## Rattus norvegicus Muc5b – Mucin 5B, oligomeric mucus/gel-forming [D3ZAU0]

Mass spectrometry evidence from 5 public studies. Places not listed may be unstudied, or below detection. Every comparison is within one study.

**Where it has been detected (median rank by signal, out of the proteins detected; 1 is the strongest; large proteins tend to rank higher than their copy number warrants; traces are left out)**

  intestinal fluid — no. 91 of 480 (1 study)
  bronchoalveolar lavage fluid — no. 450 of 1100 (1 study)
  urine — no. 760 of 1900 (1 study)
  neurointermediate lobe of pituitary — no. 4400 of 7000 (1 study)

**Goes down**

  hippocampus of 8.5-month-old male rats; NHE6 knockout vs wild type: 1.5x (n=7)